# Equus caballus WDR73, Isoform of F6T4D2, WD repeat domain 73

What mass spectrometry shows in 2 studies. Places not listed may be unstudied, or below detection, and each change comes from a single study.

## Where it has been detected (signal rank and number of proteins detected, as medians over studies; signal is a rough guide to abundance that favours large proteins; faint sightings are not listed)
- left ventricle: rank 1200 of 2700 (1 study)
- right atrium: rank 1300 of 3000 (1 study)
- left atrium: rank 1500 of 2800 (2 studies, 1400 to 1500)